Leucine carboxyl methyltransferase 1 (Lcmt1), Mus musculus

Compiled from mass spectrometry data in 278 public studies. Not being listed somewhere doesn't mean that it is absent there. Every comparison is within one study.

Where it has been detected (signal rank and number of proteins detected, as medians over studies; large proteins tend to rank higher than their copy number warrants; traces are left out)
mini-oocytes; #550 of 6000 (1 study)
peritoneal exudate cells; #630 of 4700 (1 study)
nucleus accumbens; #740 of 5400 (1 study)
full-grown oocytes; #740 of 4200 (1 study)
morula; #680 of 3300 (1 study)
kidney glomerulus; #1400 of 8800 (1 study)
primary neurons; #1500 of 9200 (1 study)
rectus femoris muscle; #840 of 2700 (1 study)
oocytes and preimplantation embryos; #870 of 2600 (1 study)
reticulocytes; #780 of 2000 (1 study)
embryonic cerebral cortex; #1500 of 6200 (2 studies, 1300 to 1600)
lens fiber cells; #920 of 2300 (1 study)
peritoneal mast cells; #1300 of 4700 (1 study)
olfactory bulb; #1200 of 3600 (3 studies, 950 to 2200)
dentate gyrus; #1400 of 4700 (1 study)
tibialis anterior muscle; #1000 of 2500 (2 studies, 670 to 1400)
cortical neurons; #1600 of 6000 (5 studies, 1200 to 3200)
gastrocnemius muscle; #1400 of 4700 (2 studies, 1100 to 1700)
skeletal muscle; #1200 of 3600 (9 studies, middle half 1100 to 1900)
thalamus; #1900 of 8800 (1 study)
cerebellum; #1700 of 6300 (4 studies, 1000 to 2300)
oocytes; #950 of 2000 (3 studies, 630 to 1500)
hypothalamus; #1700 of 6200 (4 studies, 920 to 1900)
brain; #1600 of 5800 (25 studies, middle half 1300 to 2000)
cerebral cortex; #1700 of 6300 (7 studies, 1500 to 2100)
hippocampal neurons; #1800 of 7300 (2 studies, 1500 to 2200)
soleus muscle; #1600 of 5000 (3 studies, 990 to 2400)
spermatogonia; #1500 of 4600 (1 study)
hippocampus; #1500 of 4700 (22 studies, middle half 1200 to 1800)
bone marrow; #2000 of 7600 (2 studies, 1600 to 2400)
pluripotent stem cells; #2000 of 7000 (1 study)
striatum; #1700 of 5100 (5 studies, 900 to 2400)
quadriceps muscle; #1400 of 3100 (3 studies, 1400 to 1800)
cortex; #1600 of 4200 (3 studies, 990 to 1700)
CGR8 cells; #1900 of 6000 (1 study)
nucleus pulposus; #1600 of 4300 (1 study)
lung neutrophils; #1600 of 3800 (1 study)
midbrain; #1800 of 5100 (1 study)
sperm; #1700 of 4600 (2 studies, 1600 to 1900)
muscle; #1600 of 3500 (1 study)
gonadal adipose tissue; #2100 of 6400 (1 study)
neural progenitor cells; #2100 of 6300 (1 study)
thymus; #2400 of 8000 (1 study)
NSC-34 cells; #2200 of 6300 (1 study)
testis; #2100 of 5900 (5 studies, 1400 to 2800)
pancreas; #2500 of 7900 (1 study)
cortico-hippocampal neurons; #1800 of 4000 (1 study)
cultured hippocampal neurons; #1900 of 4400 (1 study)
neocortex; #2000 of 5100 (1 study)
retina; #2000 of 4800 (3 studies, 2000 to 2400)
prefrontal cortex; #2200 of 5600 (4 studies, 1700 to 2700)
skin fibroblasts; #2100 of 5400 (1 study)
gonadal white adipocytes; #2600 of 7600 (1 study)
adipose tissue; #2400 of 6500 (1 study)
brain endothelial cells; #2500 of 7200 (1 study)
lymph node T cells; #2500 of 7000 (1 study)
C2C12 cells; #2300 of 6100 (2 studies, 1500 to 3200)
spleen; #2600 of 7500 (5 studies, 2100 to 3600)
podocytes; #2600 of 7400 (1 study)
large intestine; #2600 of 7300 (1 study)
heart; #2100 of 4600 (15 studies, middle half 1900 to 2300)
ML-1 cells; #2600 of 7000 (1 study)
subcutaneous white adipose tissue; #2400 of 6100 (1 study)
liver sinusoidal endothelial cells; #2500 of 6500 (1 study)
primary myoblasts; #2400 of 6000 (1 study)
pancreatic cancer cells; #2700 of 7100 (1 study)
thoracic aorta; #2800 of 7900 (1 study)
B16 cells; #2400 of 5600 (1 study)
intestine; #2800 of 7600 (3 studies, 980 to 4000)
bone marrow neutrophils; #2000 of 3800 (2 studies, 1900 to 2200)
Hoxb8-derived neutrophils; #2100 of 3900 (1 study)
posterior presomitic mesoderm; #2800 of 7400 (1 study)
bone marrow inflammatory monocytes; #2700 of 6700 (1 study)
cortical astrocytes; #2700 of 6500 (1 study)
T cells; #2600 of 6100 (1 study)
pelvis; #2600 of 6100 (1 study)
forearm bone; #2700 of 6400 (1 study)
stomach; #3000 of 7700 (3 studies, 2100 to 3200)
calvaria; #2300 of 4600 (1 study)
reprogrammed hepatocytes; #2100 of 3800 (1 study)
kidney; #2900 of 6700 (8 studies, middle half 2400 to 3100)
N9 microglia; #2800 of 6300 (1 study)
colon; #2700 of 6100 (2 studies, 2600 to 2900)
AML12 cells; #2200 of 4100 (1 study)
Ba/F3 cells; #2600 of 5300 (2 studies, 2100 to 3000)
astrocytes; #2800 of 6200 (1 study)
left ventricle; #2500 of 4900 (2 studies, 2300 to 2600)
hepatoma cells; #3300 of 8600 (1 study)
left atrium; #2600 of 5500 (1 study)
retinal progenitor cells; #2500 of 4700 (1 study)
right atrium; #2600 of 5500 (1 study)
cortical cultures (Mus musculus with Human alphaherpesvirus 1); #2300 of 4100 (1 study)
peritoneal macrophages; #3000 of 6800 (1 study)
synovial fluid cells; #2000 of 3100 (1 study)
IMG microglial cells; #3200 of 7700 (2 studies, 2200 to 4200)
femur; #2900 of 6200 (1 study)
spinal cord stem cell cultures; #2600 of 4900 (1 study)
right ventricle; #2600 of 5000 (2 studies, 2500 to 2700)
bone marrow-derived macrophages; #2900 of 6200 (3 studies, 2400 to 3100)
CD4+ T cells; #3100 of 7100 (5 studies, 2500 to 4600)
pancreatic islets; #2900 of 5900 (3 studies, 2700 to 3000)
somites; #3200 of 7500 (1 study)
anterior presomitic mesoderm; #3300 of 7500 (1 study)
circle of Willis; #2400 of 4000 (1 study)
blood myeloid cells; #3000 of 6000 (1 study)
liver; #2900 of 5800 (26 studies, middle half 2700 to 3800)
gastruloids; #2800 of 5000 (1 study)
fibroblasts; #3500 of 7900 (1 study)
small intestine epithelium; #2700 of 4900 (1 study)
lung; #3100 of 6300 (9 studies, middle half 2500 to 3200)
Th2 cells; #3300 of 7200 (2 studies, 3200 to 3500)
blood progenitor cells; #3600 of 8300 (1 study)
pancreatic epithelial cells; #2900 of 5400 (1 study)
LLC cells; #3000 of 5500 (1 study)
splenic red pulp macrophages; #3200 of 6400 (1 study)
cultured microglia; #3400 of 7000 (1 study)
forebrain; #3500 of 7600 (1 study)
cytotoxic T cells; #3300 of 6700 (4 studies, 2800 to 3900)
embryonic stem cells; #3000 of 5300 (7 studies, 2000 to 4500)
cortical cultures; #2700 of 4200 (1 study)
hematopoietic progenitor cells; #3400 of 6600 (1 study)
lineage-negative bone marrow cells; #2700 of 4000 (1 study)
MIN6 cells; #3200 of 5600 (2 studies, 1400 to 4900)
NIH-3T3 cells; #3500 of 6800 (1 study)
heart left ventricle; #3100 of 5100 (1 study)
bEnd.3 cells; #3300 of 5600 (1 study)
spinal cord neural stem cells; #3200 of 5400 (1 study)
preosteoclasts; #3300 of 5600 (1 study)
AML cells; #3300 of 5600 (1 study)
glomeruli; #4400 of 9700 (1 study)
embryonic fibroblasts; #3800 of 6800 (7 studies, 2600 to 4900)
lung fibroblasts; #3900 of 7100 (1 study)
CD8+ T cells; #3800 of 6800 (5 studies, 2800 to 4600)
cancer-associated fibroblasts; #3500 of 5500 (1 study)
iKras PDAC cells; #3400 of 5100 (1 study)
microglia; #3900 of 6700 (2 studies, 3400 to 4300)
LM3 cells; #3600 of 5800 (1 study)
distal colon; #3700 of 6000 (1 study)
cardiomyocytes; #3600 of 5500 (1 study)
BV-2 cells; #4400 of 8100 (1 study)
B cells; #4100 of 7200 (2 studies, 3600 to 4700)
glomerulus; #4200 of 7400 (2 studies, 2800 to 5600)
embryo; #3700 of 5700 (1 study)
kidney tubules; #4100 of 6600 (1 study)
ileum; #4000 of 6100 (1 study)
mast cells; #4100 of 6600 (1 study)
intestinal epithelial cells; #4500 of 7300 (1 study)
head; #4000 of 5800 (1 study)
proximal colon; #4100 of 5900 (1 study)

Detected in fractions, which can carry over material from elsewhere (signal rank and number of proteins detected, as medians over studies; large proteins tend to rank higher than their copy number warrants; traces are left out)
hippocampus, cytosol; #500 of 7800 (1 study)
gastrocnemius muscle, soluble fraction; #420 of 4300 (1 study)
cerebral cortex, cytosol; #600 of 8200 (1 study)
skeletal muscle, soluble fraction; #440 of 3100 (1 study)
cortical neuron neurites, neurites; #890 of 4500 (1 study)
cerebral cortex, synaptosomes; #1200 of 8100 (1 study)
mesothelial cells, cytosol; #960 of 4200 (1 study)
hippocampus, synaptosomes; #1400 of 8100 (1 study)
cortical neuron soma, soma; #1400 of 5800 (1 study)
bone marrow neutrophils, neutrophil extracellular traps; #1300 of 4600 (1 study)
brain microvessels, microvascular fragments; #1900 of 9100 (1 study)
cerebral cortex, synaptoneurosomes; #2200 of 8600 (1 study)
striatum, synaptosomes; #2100 of 7800 (1 study)

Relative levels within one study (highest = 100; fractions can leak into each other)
brain 100, kidney 53, liver 49
brain 100, kidney 46, liver 38
brain 100, skeletal muscle 77, bone marrow 53, gonadal adipose tissue 39, down to liver 14

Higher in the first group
activated vs naive — primary B cells from mouse lymph nodes — 1.7x (n=3)
anti-IgM (40 h) vs naive — B cells purified from lymph nodes of adult C57BL/6 mice — 1.7x (n=3)
anti-IgM + anti-CD40 (40 h) vs naive — B cells purified from lymph nodes of adult C57BL/6 mice — 1.7x (n=3)
anti-IgM + anti-CD40 + IL-4 (40 h) vs naive — B cells purified from lymph nodes of adult C57BL/6 mice — 2x (n=3)
anti-IgM + IL-4 (40 h) vs naive — B cells purified from lymph nodes of adult C57BL/6 mice — 2.1x (n=3)
actinomycin D (4 h) vs DMSO in unstimulated cells — in vitro-differentiated OT-I effector cytotoxic T lymphocytes from mouse splenocytes — 2.2x (n=4)
day 3 vs day 0 of reprogramming, CYLD-deficient — mouse embryonic fibroblasts and early iPSC colonies during reprogramming with Yamanaka factors — 3x (n=3)
day 4 neutrophils vs day 0 progenitors, control cells — neutrophils differentiated from mouse Hoxb8 cells for 4 days vs mouse Hoxb8 cell-derived progenitors, before differentiation — 2.6x (n=3)
ethanol vs untreated, in Bbs4 knockout cells — mouse kidney medullary (KM) cells — quantified only in Bbs4 KO EtOH (n=3)
IMT vs vehicle, both on a chow diet — liver tissue of adult male C57BL/6N mice on a chow diet — 2x (n=3)
IgE, IL-4 and IL-33 vs untreated — cultured primary mouse mast cells — 1.8x (n=4)
tirapazamine-resistant subline (kept in 5 µM tirapazamine) vs parental line — mouse MH22a hepatoma cells — 1.3x (n=3)
dTAGV-1 (48 h) vs DMSO — neural stem cells differentiated in culture from mouse embryonic stem cells with a degron-tagged Mettl9 — 2.1x (n=5)
postnatal day 15 vs day 10 — oocytes isolated from mouse ovaries — 2.1x (n=6)

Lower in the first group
trametinib plus nintedanib (3 days) vs untreated — secreted proteins in concentrated culture supernatant of mouse 9091 pancreatic cancer cells — 2.3x (n=3)
CD3/CD28 activation for 48 h vs non-stimulated, empty vector — primary CD4+ T cells from mice transduced with an empty vector — 1.5x (n=4)
wild-type Citrobacter rodentium infection vs uninfected — intestinal epithelial cells isolated from the colon of mice — 1.7x (n=2)
low arginine vs normal arginine medium, both with DMSO — mouse MBEC4 brain microvascular endothelial cells — 1.8x (n=3)
low arginine vs normal arginine medium, both with GCN2iB — mouse MBEC4 brain microvascular endothelial cells — 1.9x (n=3)
fluvastatin pre-treatment vs none, both LPS + IL-4 in cholesterol-free medium — splenic B cells from adult C57BL/6J mice — 1.9x (n=4)

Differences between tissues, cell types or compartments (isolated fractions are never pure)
isolated brain endothelial cells vs full brain tissue — Mus musculus — 3.4x lower (n=4)
kidney vs brain — Mus musculus — 1.9x lower (n=2)
kidney vs brain — Mus musculus — 2.2x lower (n=2)
kidney vs liver, ZT4 — Mus musculus nuclear extract — 2.2x higher (n=3)
kidney vs liver, ZT7 — Mus musculus nuclear extract — 2.5x higher (n=3)
kidney vs liver, ZT10 — Mus musculus nuclear extract — 1.7x higher (n=3)
liver vs brain — Mus musculus — 2.1x lower (n=2)
liver vs brain — Mus musculus — 2.6x lower (n=2)
lung vs liver, ZT7 — Mus musculus nuclear extract — 2.2x higher (n=3)

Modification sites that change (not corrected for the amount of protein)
S247 phosphorylation (A2RTH5): 450 mOsm/l medium vs 350 mOsm/l control, both at 37 °C — quiescent primary lung fibroblasts from mice, grown to confluence in culture — 1.4x higher (n=2)
S247 phosphorylation (A0A0U1RNF2): compound 258 (2 h) vs vehicle (2 h) — muscle bundles of mice — 9.9x higher (n=5)
S247 phosphorylation (A0A0U1RNF2): compound 258 (30 min) vs vehicle (30 min) — muscle bundles of mice — 14x higher (n=5)